== PF3D7_1461200 (U3 small nucleolar ribonucleoprotein protein IMP3, putative), Plasmodium falciparum ==

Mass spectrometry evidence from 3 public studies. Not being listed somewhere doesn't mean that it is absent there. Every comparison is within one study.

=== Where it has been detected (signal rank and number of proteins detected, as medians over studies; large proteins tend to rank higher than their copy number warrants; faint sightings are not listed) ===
gametocytes; rank 980 of 4300 (1 study)
cultured cells; rank 2100 of 3800 (2 studies, 1600 to 2600)
asexual blood stage (Plasmodium falciparum with Homo sapiens); rank 3000 of 5900 (1 study)